Title: gltp – Glycolipid transfer protein in Danio rerio

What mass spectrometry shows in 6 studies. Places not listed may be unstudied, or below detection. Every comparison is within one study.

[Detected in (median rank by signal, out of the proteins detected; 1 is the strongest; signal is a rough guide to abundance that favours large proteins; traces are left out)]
  gastrointestinal tract — #300 of 1700 (1 study)
  retina — #310 of 1300 (1 study)
  brain — #300 of 800 (1 study)
  liver — #2800 of 5200 (1 study)
  larval trunk — #3900 of 6800 (1 study)
  larva — #3900 of 6000 (1 study)